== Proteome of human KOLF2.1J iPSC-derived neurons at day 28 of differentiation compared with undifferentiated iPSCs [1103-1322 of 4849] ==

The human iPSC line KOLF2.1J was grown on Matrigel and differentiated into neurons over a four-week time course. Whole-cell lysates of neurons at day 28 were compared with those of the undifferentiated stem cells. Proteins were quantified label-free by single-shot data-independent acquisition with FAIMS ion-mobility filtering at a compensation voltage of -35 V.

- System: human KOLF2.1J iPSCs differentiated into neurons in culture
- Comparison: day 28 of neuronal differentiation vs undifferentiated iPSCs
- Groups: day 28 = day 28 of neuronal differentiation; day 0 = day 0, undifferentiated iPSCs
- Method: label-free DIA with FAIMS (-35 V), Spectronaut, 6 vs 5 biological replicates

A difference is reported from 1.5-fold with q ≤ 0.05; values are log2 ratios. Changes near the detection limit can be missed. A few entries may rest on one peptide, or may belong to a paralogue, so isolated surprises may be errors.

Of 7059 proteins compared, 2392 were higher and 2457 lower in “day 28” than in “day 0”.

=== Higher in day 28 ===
- SERINC1, Serine incorporator 1  +3.5, 6/6 agree
- GRIP1, Glutamate receptor-interacting protein 1  +3.5, 6/6 agree
- TENM4, Teneurin-4  +3.4, 6/6 agree
- NDRG1, Protein NDRG1  +3.4, 6/6 agree
- DMXL2, DmX-like protein 2  +3.4, 6/6 agree
- NUDT14, Uridine diphosphate glucose pyrophosphatase NUDT14  +3.4, 6/6 agree
- RBKS, Ribokinase  +3.4, 6/6 agree
- GDAP1, Ganglioside-induced differentiation-associated protein 1  +3.4, 6/6 agree
- FAM161A, Protein FAM161A  +3.4, 3/3 agree
- SCUBE1, Signal peptide, CUB and EGF-like domain-containing protein 1  +3.4, 6/6 agree
- SPTBN2, Spectrin beta chain, non-erythrocytic 2  +3.4, 6/6 agree
- IGSF3, Immunoglobulin superfamily member 3  +3.4, 6/6 agree
- FN3K, Fructosamine-3-kinase  +3.4, 6/6 agree
- IGLON5, IgLON family member 5  +3.4, 6/6 agree
- PTPRD, Receptor-type tyrosine-protein phosphatase delta  +3.4, 6/6 agree
- TMEM63B, Mechanosensitive cation channel TMEM63B  +3.4, 6/6 agree
- FITM2, Acyl-coenzyme A diphosphatase FITM2  +3.4, 6/6 agree
- SRGAP3, SLIT-ROBO Rho GTPase-activating protein 3  +3.4, 6/6 agree
- ATP2B1, Plasma membrane calcium-transporting ATPase 1  +3.4, 6/6 agree
- VIM, Vimentin  +3.4, 6/6 agree
- CAMK2G, Calcium/calmodulin-dependent protein kinase type II subunit gamma  +3.4, 6/6 agree
- N4BP2L2, NEDD4 binding protein 2 like 2  +3.4, 4/4 agree
- SORBS2, Sorbin and SH3 domain-containing protein 2  +3.4, 6/6 agree
- PTGR3, Prostaglandin reductase 3  +3.4, 6/6 agree
- SIAE, Sialate O-acetylesterase  +3.4, 6/6 agree
- HAGH, Hydroxyacylglutathione hydrolase, mitochondrial  +3.3, 6/6 agree
- TPPP3, Tubulin polymerization-promoting protein family member 3  +3.3, 6/6 agree
- SEMA6D, Semaphorin-6D  +3.3, 6/6 agree
- ABAT, 4-aminobutyrate aminotransferase, mitochondrial  +3.3, 6/6 agree
- DDHD2, Triacylglycerol hydrolase DDHD2  +3.3, 6/6 agree
- NSG1, Neuronal vesicle trafficking-associated protein 1  +3.3, 6/6 agree
- BPGM, Bisphosphoglycerate mutase  +3.3, 6/6 agree
- TTN, Titin  +3.3, 6/6 agree
- NTM, Neurotrimin  +3.3, 6/6 agree
- SEMA4G, Semaphorin-4G  +3.3, 6/6 agree
- RAI1, Retinoic acid-induced protein 1  +3.3, 6/6 agree
- SNX19, Sorting nexin-19  +3.3, 6/6 agree
- GDPD1, Lysophospholipase D GDPD1  +3.3, 6/6 agree
- NAXD, ATP-dependent (S)-NAD(P)H-hydrate dehydratase  +3.3, 6/6 agree
- DDAH2, Putative hydrolase DDAH2  +3.3, 6/6 agree
- CES2, Cocaine esterase  +3.3, 3/3 agree
- GPRIN2, G protein-regulated inducer of neurite outgrowth 2  +3.3, 5/5 agree
- SLC9A6, Sodium/hydrogen exchanger 6  +3.3, 2/2 agree
- NUDT3, Diphosphoinositol polyphosphate phosphohydrolase 1  +3.3, 6/6 agree
- CYFIP2, Cytoplasmic FMR1-interacting protein 2  +3.3, 6/6 agree
- PDXP, Chronophin  +3.2, 6/6 agree
- RAB2B, Ras-related protein Rab-2B  +3.2, 6/6 agree
- XPR1, Solute carrier family 53 member 1  +3.2, 6/6 agree
- NSG2, Neuronal vesicle trafficking-associated protein 2  +3.2, 6/6 agree
- DOCK11, Dedicator of cytokinesis protein 11  +3.2, 6/6 agree
- CRACD, Capping protein-inhibiting regulator of actin dynamics  +3.2, 6/6 agree
- TMOD1, Tropomodulin-1  +3.2, 6/6 agree
- AK1, Adenylate kinase isoenzyme 1  +3.2, 6/6 agree
- PACS2, Phosphofurin acidic cluster sorting protein 2  +3.2, 6/6 agree
- BMPR2, Bone morphogenetic protein receptor type-2  +3.2, 6/6 agree
- SHANK1, SH3 and multiple ankyrin repeat domains protein 1  +3.2, 6/6 agree
- FRMD4A, FERM domain-containing protein 4A  +3.2, 6/6 agree
- NECAP1, Adaptin ear-binding coat-associated protein 1  +3.2, 6/6 agree
- STXBP5, Syntaxin-binding protein 5  +3.2, 6/6 agree
- PCDHA4, Protocadherin alpha-4  +3.2, 6/6 agree
- ASTN1, Astrotactin-1  +3.2, 6/6 agree
- ASTN2, Astrotactin-2  +3.2, 6/6 agree
- CADM4, Cell adhesion molecule 4  +3.2, 6/6 agree
- TRIM36, E3 ubiquitin-protein ligase TRIM36  +3.2, 6/6 agree
- NSF, Vesicle-fusing ATPase  +3.2, 6/6 agree
- SULF2, Extracellular sulfatase Sulf-2  +3.2, 6/6 agree
- SLC22A17, Solute carrier family 22 member 17  +3.2, 6/6 agree
- PCLO, Protein piccolo  +3.2, 6/6 agree
- OSBPL6, Oxysterol-binding protein-related protein 6  +3.2, 6/6 agree
- NDST2, Bifunctional heparan sulfate N-deacetylase/N-sulfotransferase 2  +3.2, 5/5 agree
- TC2N, Tandem C2 domains nuclear protein  +3.2, 6/6 agree
- CLSTN2, Calsyntenin-2  +3.2, 6/6 agree
- SEC11C, Signal peptidase complex catalytic subunit SEC11C  +3.2, 6/6 agree
- ZNF624, Zinc finger protein 624  +3.2, 6/6 agree
- SEPTIN4, Septin-4  +3.2, 6/6 agree
- ABCC11, ATP-binding cassette sub-family C member 11  +3.2, 6/6 agree
- GNAQ, Guanine nucleotide-binding protein G(q) subunit alpha  +3.2, 6/6 agree
- PRODH, Proline dehydrogenase 1, mitochondrial  +3.2, 6/6 agree
- SRGAP1, SLIT-ROBO Rho GTPase-activating protein 1  +3.2, 6/6 agree
- TNK2, Activated CDC42 kinase 1  +3.2, 6/6 agree
- LNPK, Endoplasmic reticulum junction formation protein lunapark  +3.1, 6/6 agree
- USP31, Ubiquitin carboxyl-terminal hydrolase 31  +3.1, 6/6 agree
- GRIA4, Glutamate receptor 4  +3.1, 6/6 agree
- HECA, Headcase protein homolog  +3.1, 6/6 agree
- DPYSL2, Dihydropyrimidinase-related protein 2  +3.1, 6/6 agree
- SCCPDH, Saccharopine dehydrogenase-like oxidoreductase  +3.1, 6/6 agree
- ABLIM1, Actin-binding LIM protein 1  +3.1, 6/6 agree
- DGKE, Diacylglycerol kinase epsilon  +3.1, 6/6 agree
- AGFG2, Arf-GAP domain and FG repeat-containing protein 2  +3.1, 4/4 agree
- PPP1R9B, Neurabin-2  +3.1, 6/6 agree
- OPCML, Opioid-binding protein/cell adhesion molecule  +3.1, 6/6 agree
- RNF150, RING finger protein 150  +3.1, 5/5 agree
- ATP1B2, Sodium/potassium-transporting ATPase subunit beta-2  +3.1, 6/6 agree
- CDK5, Cyclin-dependent kinase 5  +3.1, 6/6 agree
- NKIRAS1, NF-kappa-B inhibitor-interacting Ras-like protein 1  +3.1, 4/4 agree
- LRRC29  +3.1, 4/4 agree
- TECPR1, Tectonin beta-propeller repeat-containing protein 1  +3.1, 6/6 agree
- EFNB3, Ephrin-B3  +3.1, 6/6 agree
- SEPTIN6, Septin-6  +3.1, 6/6 agree
- CYP4X1, Cytochrome P450 4X1  +3.1, 6/6 agree
- CYB5R1, NADH-cytochrome b5 reductase 1  +3.1, 6/6 agree
- SH3PXD2A, SH3 and PX domain-containing protein 2A  +3.1, 6/6 agree
- MPZL1, Myelin protein zero-like protein 1  +3.1, 6/6 agree
- RTN3, Reticulon-3  +3.1, 6/6 agree
- MARK1, Serine/threonine-protein kinase MARK1  +3.1, 6/6 agree
- PRR3, Proline-rich protein 3  +3.1, 3/3 agree
- SLC25A12, Electrogenic aspartate/glutamate antiporter SLC25A12, mitochondrial  +3.1, 6/6 agree
- ACSL1, Long-chain-fatty-acid--CoA ligase 1  +3.1, 6/6 agree
- TMX4, Thioredoxin-related transmembrane protein 4  +3.0, 6/6 agree
- NCAN, Neurocan core protein  +3.0, 6/6 agree

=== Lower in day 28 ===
- NOB1, RNA-binding protein NOB1  -2.4, 6/6 agree
- CFAP298, Cilia- and flagella-associated protein 298  -2.4, 5/5 agree
- DCTD, Deoxycytidylate deaminase  -2.4, 2/2 agree
- RRP12, RRP12-like protein  -2.4, 6/6 agree
- POLR2C, DNA-directed RNA polymerase II subunit RPB3  -2.4, 6/6 agree
- LTBP1, Latent-transforming growth factor beta-binding protein 1  -2.4, 2/2 agree
- NSD1, Histone-lysine N-methyltransferase, H3 lysine-36 specific  -2.4, 4/4 agree
- PALS2, Protein PALS2  -2.4, 6/6 agree
- CNOT3, CCR4-NOT transcription complex subunit 3  -2.4, 5/5 agree
- NOLC1, Nucleolar and coiled-body phosphoprotein 1  -2.4, 6/6 agree
- CDCA8, Borealin  -2.4, 3/3 agree
- RIPK1, Receptor-interacting serine/threonine-protein kinase 1  -2.4, 4/4 agree
- MDM4, Protein Mdm4  -2.4, 3/3 agree
- TTI1, TELO2-interacting protein 1 homolog  -2.4, 6/6 agree
- FANCD2, Fanconi anemia group D2 protein  -2.4, 5/5 agree
- DTX2, Probable E3 ubiquitin-protein ligase DTX2  -2.4, 2/2 agree
- C11orf98, Uncharacterized protein C11orf98  -2.4, 6/6 agree
- UBE2T, Ubiquitin-conjugating enzyme E2 T  -2.4, 6/6 agree
- DGCR8, Microprocessor complex subunit DGCR8  -2.4, 5/5 agree
- MTFP1, Mitochondrial fission process protein 1  -2.4, 4/4 agree
- LRRC42, Leucine-rich repeat-containing protein 42  -2.4, 5/5 agree
- LMO4, LIM domain transcription factor LMO4  -2.4, 6/6 agree
- ARK2N, Protein ARK2N  -2.4, 6/6 agree
- NOL10, Nucleolar protein 10  -2.4, 6/6 agree
- QTRT2, Queuine tRNA-ribosyltransferase accessory subunit 2  -2.4, 6/6 agree
- MKLN1, Muskelin  -2.4, 5/5 agree
- RYBP, RING1 and YY1-binding protein  -2.4, 4/4 agree
- FLNB, Filamin-B  -2.4, 6/6 agree
- URB2, Unhealthy ribosome biogenesis protein 2 homolog  -2.4, 6/6 agree
- SMARCAL1, SWI/SNF-related matrix-associated actin-dependent regulator of chromatin subfamily A-like protein 1  -2.4, 3/3 agree
- SAP30, Histone deacetylase complex subunit SAP30  -2.4, 6/6 agree
- L3MBTL2, Lethal(3)malignant brain tumor-like protein 2  -2.4, 3/3 agree
- RPS12, Small ribosomal subunit protein eS12  -2.4, 6/6 agree
- NOA1, Nitric oxide-associated protein 1  -2.4, 6/6 agree
- HSPA14, Heat shock 70 kDa protein 14  -2.4, 6/6 agree
- CBS, Cystathionine beta-synthase  -2.4, 6/6 agree
- DDX20, Probable ATP-dependent RNA helicase DDX20  -2.4, 6/6 agree
- ELP3, Elongator complex protein 3  -2.4, 6/6 agree
- HDAC1, Histone deacetylase 1  -2.4, 4/4 agree
- TLE1, Transducin-like enhancer protein 1  -2.4, 4/4 agree
- ACO1, Cytoplasmic aconitate hydratase  -2.4, 6/6 agree
- LRBA, Lipopolysaccharide-responsive and beige-like anchor protein  -2.4, 6/6 agree
- ORC3, Origin recognition complex subunit 3  -2.3, 6/6 agree
- RPA1, Replication protein A 70 kDa DNA-binding subunit  -2.3, 6/6 agree
- MTM1, Myotubularin  -2.3, 4/4 agree
- RCC1L, RCC1-like G exchanging factor-like protein  -2.3, 5/5 agree
- LARP1B, La-related protein 1B  -2.3, 2/2 agree
- RPS18, Small ribosomal subunit protein uS13  -2.3, 6/6 agree
- DDX54, ATP-dependent RNA helicase DDX54  -2.3, 6/6 agree
- STK10, Serine/threonine-protein kinase 10  -2.3, 4/4 agree
- QKI, KH domain-containing RNA-binding protein QKI  -2.3, 5/5 agree
- STXBP4, Syntaxin-binding protein 4  -2.3, 2/2 agree
- SPAG7, Sperm-associated antigen 7  -2.3, 5/5 agree
- SETD6, N-lysine methyltransferase SETD6  -2.3, 3/3 agree
- ARHGAP17, Rho GTPase-activating protein 17  -2.3, 6/6 agree
- RAB13, Ras-related protein Rab-13  -2.3, 5/5 agree
- TJP1, Zona occludens protein 1  -2.3, 6/6 agree
- CWC27, Spliceosome-associated protein CWC27 homolog  -2.3, 6/6 agree
- RPL10A, Large ribosomal subunit protein uL1  -2.3, 6/6 agree
- GNL3L, Guanine nucleotide-binding protein-like 3-like protein  -2.3, 6/6 agree
- ARID3A, AT-rich interactive domain-containing protein 3A  -2.3, 6/6 agree
- ABHD4, (Lyso)-N-acylphosphatidylethanolamine lipase  -2.3, 2/2 agree
- RPLP2, Large ribosomal subunit protein P2  -2.3, 4/4 agree
- PUM3, Pumilio homolog 3  -2.3, 6/6 agree
- GNL3, Guanine nucleotide-binding protein-like 3  -2.3, 6/6 agree
- LYST, Lysosomal-trafficking regulator  -2.3, 6/6 agree
- CHD1L, Chromodomain-helicase-DNA-binding protein 1-like  -2.3, 6/6 agree
- MGME1, Mitochondrial genome maintenance exonuclease 1  -2.3, 6/6 agree
- LDB3, LIM domain-binding protein 3  -2.3, 6/6 agree
- SLC16A1, Monocarboxylate transporter 1  -2.3, 6/6 agree
- TDP2, Tyrosyl-DNA phosphodiesterase 2  -2.3, 6/6 agree
- STAT3, Signal transducer and activator of transcription 3  -2.3, 6/6 agree
- SMC2, Structural maintenance of chromosomes protein 2  -2.3, 6/6 agree
- PDP2, [Pyruvate dehydrogenase [acetyl-transferring]]-phosphatase 2, mitochondrial  -2.3, 4/4 agree
- POLR1B, DNA-directed RNA polymerase I subunit RPA2  -2.3, 5/5 agree
- NCL, Nucleolin  -2.3, 6/6 agree
- BOP1, Ribosome biogenesis protein BOP1  -2.3, 6/6 agree
- NUDT1, Oxidized purine nucleoside triphosphate hydrolase  -2.3, 6/6 agree
- SETDB1, Histone-lysine N-methyltransferase SETDB1  -2.3, 6/6 agree
- MAT1A, S-adenosylmethionine synthase isoform type-1  -2.3, 6/6 agree
- INTS11, Integrator complex subunit 11  -2.3, 3/3 agree
- GPKOW, G-patch domain and KOW motifs-containing protein  -2.3, 6/6 agree
- SAP30BP, SAP30-binding protein  -2.3, 6/6 agree
- RPF2, Ribosome production factor 2 homolog  -2.3, 6/6 agree
- PUS1, Pseudouridylate synthase 1 homolog  -2.3, 6/6 agree
- TRMT1, tRNA (guanine(26)-N(2))-dimethyltransferase  -2.3, 4/4 agree
- MTERF3, Transcription termination factor 3, mitochondrial  -2.3, 2/2 agree
- PARN, Poly(A)-specific ribonuclease PARN  -2.3, 6/6 agree
- UBR5, E3 ubiquitin-protein ligase UBR5  -2.3, 6/6 agree
- LEO1, RNA polymerase-associated protein LEO1  -2.3, 3/3 agree
- BRMS1, Breast cancer metastasis-suppressor 1  -2.3, 2/2 agree
- DDX41, Probable ATP-dependent RNA helicase DDX41  -2.3, 5/5 agree
- DNAJC21, DnaJ homolog subfamily C member 21  -2.3, 3/3 agree
- POP7, Ribonuclease P protein subunit p20  -2.3, 5/5 agree
- CDK7, Cyclin-dependent kinase 7  -2.3, 6/6 agree
- NUP50, Nuclear pore complex protein Nup50  -2.3, 6/6 agree
- XRN2, 5'-3' exoribonuclease 2  -2.3, 6/6 agree
- CCDC137, Coiled-coil domain-containing protein 137  -2.3, 3/3 agree
- PKN2, Serine/threonine-protein kinase N2  -2.3, 6/6 agree
- PAPSS2, Bifunctional 3'-phosphoadenosine 5'-phosphosulfate synthase 2  -2.2, 6/6 agree
- DDX51, ATP-dependent RNA helicase DDX51  -2.2, 6/6 agree
- RFC5, Replication factor C subunit 5  -2.2, 6/6 agree
- LLPH, Protein LLP homolog  -2.2, 6/6 agree
- DHX33, ATP-dependent RNA helicase DHX33  -2.2, 4/4 agree
- MBD3, Methyl-CpG-binding domain protein 3  -2.2, 6/6 agree
- MELK, Maternal embryonic leucine zipper kinase  -2.2, 2/2 agree
- PLOD3, Multifunctional procollagen lysine hydroxylase and glycosyltransferase LH3  -2.2, 6/6 agree
- UCK2, Uridine-cytidine kinase 2  -2.2, 3/3 agree
- MTRF1, Peptide chain release factor 1, mitochondrial  -2.2, 4/4 agree
- POLR1A, DNA-directed RNA polymerase I subunit RPA1  -2.2, 6/6 agree